Anoxia versus normoxia in mouse NIH 3T3 fibroblasts in stiff 3D collagen

NIH 3T3 mouse fibroblasts were embedded in a dense, stiff collagen type I gel and cultured either under anoxia or at normal oxygen. In the absence of oxygen, HIF-1 drives genes for glycolysis, glucose transport, mitophagy and matrix cross-linking.

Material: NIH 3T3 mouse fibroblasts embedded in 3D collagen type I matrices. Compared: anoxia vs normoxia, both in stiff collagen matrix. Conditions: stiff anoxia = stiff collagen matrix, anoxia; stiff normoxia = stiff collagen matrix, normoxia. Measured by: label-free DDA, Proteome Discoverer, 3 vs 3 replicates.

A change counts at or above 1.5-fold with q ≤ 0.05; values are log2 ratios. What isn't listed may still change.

Of 4238 proteins compared, 55 were higher and 21 lower in “stiff anoxia” than in “stiff normoxia”.

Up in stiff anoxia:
Thioredoxin-interacting protein (Txnip): +3.7, 3/3 agree, q=0.0008; Lysine-specific demethylase 4B (Kdm4b): +3.3, 3/3 agree, q=0.02; BCL2/adenovirus E1B 19 kDa protein-interacting protein 3 (Bnip3): +2.6, 3/3 agree, q=0.007; Breast cancer anti-estrogen resistance protein 1 (Bcar1): +2.6, 3/3 agree, q=0.03; Ferritin light chain 1 (Ftl1): +2.5, 3/3 agree, q=6e-06; Fatty acid desaturase 3 (Fads3): +2.4, 3/3 agree, q=0.02; ERO1-like protein alpha (Ero1a): +2.2, 3/3 agree, q=7e-06; EGF-containing fibulin-like extracellular matrix protein 2 (Efemp2): +2.0, 3/3 agree, q=0.04; Procollagen-lysine,2-oxoglutarate 5-dioxygenase 2 (Plod2): +1.9, 3/3 agree, q=0.0002; Solute carrier family 2, facilitated glucose transporter member 1 (Slc2a1): +1.8, 3/3 agree, q=0.0002; BAG family molecular chaperone regulator 2 (Bag2): +1.8, 3/3 agree, q=0.009; HIG1 domain family member 1A, mitochondrial (Higd1a): +1.8, 3/3 agree, q=0.002; Ferritin heavy chain (Fth1): +1.8, 3/3 agree, q=2e-05; 5-aminolevulinate synthase, non-specific, mitochondrial (Alas1): +1.7, 3/3 agree, q=0.04; Stearoyl-CoA desaturase 2 (Scd2): +1.6, 3/3 agree, q=0.02; Sigma intracellular receptor 2 (Tmem97): +1.5, 3/3 agree, q=0.005; ATP-dependent 6-phosphofructokinase, platelet type (Pfkp): +1.5, 3/3 agree, q=0.002; Glycogen synthase kinase-3 alpha (Gsk3a): +1.5, 3/3 agree, q=0.03; Protein NDRG1 (Ndrg1): +1.4, 3/3 agree, q=6e-05; Protein-lysine 6-oxidase (Lox): +1.4, 3/3 agree, q=0.0009.
Cyclin-Y (Ccny): +1.4, 3/3 agree, q=0.02; Neurochondrin (Ncdn): +1.2, 3/3 agree, q=0.04; Glycogen [starch] synthase, muscle (Gys1): +1.2, 3/3 agree, q=0.0007; Guanine nucleotide-binding protein subunit alpha-13 (Gna13): +1.2, 3/3 agree, q=0.04; NADH dehydrogenase [ubiquinone] 1 alpha subcomplex subunit 9, mitochondrial (Ndufa9): +1.2, 3/3 agree, q=0.04; Protein FAM162A (Fam162a): +1.2, 3/3 agree, q=0.0007; Hexokinase-2 (Hk2): +1.1, 3/3 agree, q=0.0001; SH2/SH3 adapter protein Nck1 (Nck1): +1.1, 3/3 agree, q=0.05; Dolichyl-phosphate beta-glucosyltransferase (Alg5): +1.1, 3/3 agree, q=0.04; Thymosin beta-4 (Tmsb4x): +1.0, 3/3 agree, q=0.02; Kinesin light chain 1 (Klc1): +1.0, 3/3 agree, q=0.008; Fibronectin type-III domain-containing protein 3A (Fndc3a): +1.0, 3/3 agree, q=0.04; 1,4-alpha-glucan-branching enzyme (Gbe1): +1.0, 3/3 agree, q=0.004; Heme oxygenase 1 (Hmox1): +1.0, 3/3 agree, q=0.009; NAD(P)H-hydrate epimerase (Naxe): +0.9, 3/3 agree, q=0.03; Squalene monooxygenase (Sqle): +0.9, 3/3 agree, q=0.03; [Pyruvate dehydrogenase (acetyl-transferring)] kinase isozyme 1, mitochondrial (Pdk1): +0.9, 3/3 agree, q=0.01; Fibronectin (Fn1): +0.9, 3/3 agree, q=0.0003; Scavenger receptor class B member 1 (Scarb1): +0.8, 3/3 agree, q=0.02; Prostaglandin G/H synthase 2 (Ptgs2): +0.8, 3/3 agree, q=0.02.
Methylsterol monooxygenase 1 (Msmo1): +0.8, 3/3 agree, q=0.02; Phosphoglucomutase-1 (Pgm1): +0.7, 3/3 agree, q=0.005; Prolyl 4-hydroxylase subunit alpha-2 (P4ha2): +0.7, 3/3 agree, q=0.0007; Decorin (Dcn): +0.7, 3/3 agree, q=0.05; Hexokinase-1 (Hk1): +0.7, 3/3 agree, q=0.001; Procollagen-lysine,2-oxoglutarate 5-dioxygenase 1 (Plod1): +0.7, 3/3 agree, q=0.007; Arginine and glutamate-rich protein 1 (Arglu1): +0.7, 3/3 agree, q=0.05; UDP-glucose 6-dehydrogenase (Ugdh): +0.7, 3/3 agree, q=0.001; Monofunctional C1-tetrahydrofolate synthase, mitochondrial (Mthfd1l): +0.7, 3/3 agree, q=0.004; Non-histone chromosomal protein HMG-14 (Hmgn1): +0.7, 3/3 agree, q=0.04; NADH-ubiquinone oxidoreductase 75 kDa subunit, mitochondrial (Ndufs1): +0.7, 3/3 agree, q=0.02; Dehydrogenase/reductase SDR family member 4 (Dhrs4): +0.6, 3/3 agree, q=0.04; ATP-dependent 6-phosphofructokinase, liver type (Pfkl): +0.6, 3/3 agree, q=0.005; Nicotinamide phosphoribosyltransferase (Nampt): +0.6, 3/3 agree, q=0.009; 5-hydroxymethyl-dUMP N-hydrolase (Dnph1): +0.6, 3/3 agree, q=0.04.

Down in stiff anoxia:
Kinesin-like protein KIF1C (Kif1c): -2.8, 3/3 agree, q=0.009; SEC14-like protein 1 (Sec14l1): -2.7, 2/2 agree, q=0.04; NADH dehydrogenase [ubiquinone] 1 subunit C2 (Ndufc2): -2.5, 3/3 agree, q=0.0005; Nitric oxide-associated protein 1 (Noa1): -2.3, 3/3 agree, q=0.009; Protein capicua homolog (Cic): -2.2, 3/3 agree, q=0.01; CCR4-NOT transcription complex subunit 11 (Cnot11): -1.6, 3/3 agree, q=0.02; Serine/threonine-protein kinase TAO1 (Taok1): -1.3, 3/3 agree, q=0.04; Methylcrotonoyl-CoA carboxylase beta chain, mitochondrial (Mccc2): -1.3, 2/2 agree, q=0.05; Cytochrome c oxidase subunit NDUFA4 (Ndufa4): -1.0, 3/3 agree, q=0.0005; Very-long-chain (3R)-3-hydroxyacyl-CoA dehydratase 2 (Hacd2): -1.0, 3/3 agree, q=0.04; Mitogen-activated protein kinase kinase kinase kinase 5 (Map4k5): -0.9, 3/3 agree, q=0.04; Dr1-associated corepressor (Drap1): -0.9, 3/3 agree, q=0.04; Importin subunit alpha-1 (Kpna2): -0.9, 3/3 agree, q=0.05; CCR4-NOT transcription complex subunit 3 (Cnot3): -0.8, 3/3 agree, q=0.02; Y-box-binding protein 3 (Ybx3): -0.8, 3/3 agree, q=0.02; Pre-rRNA-processing protein TSR1 homolog (Tsr1): -0.7, 3/3 agree, q=0.04; WD repeat-containing protein 5 (Wdr5): -0.7, 3/3 agree, q=0.03; Acyl-protein thioesterase 1 (Lypla1): -0.7, 3/3 agree, q=0.04; Replication factor C subunit 2 (Rfc2): -0.7, 3/3 agree, q=0.03; Endothelial differentiation-related factor 1 (Edf1): -0.6, 3/3 agree, q=0.04.

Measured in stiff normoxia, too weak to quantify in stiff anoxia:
Cyclin-dependent kinase 18 (Cdk18): 3/3 replicates.

The increases include HIF-1 targets such as BNIP3, GLUT1, PFKP, PFKL, hexokinase-2, NDRG1, ERO1A, PLOD2 and lysyl oxidase. Thioredoxin-interacting protein, which is induced by hypoxia, shows the largest rise. NDUFA4 is lower, as is typical when cells adapt respiration to low oxygen.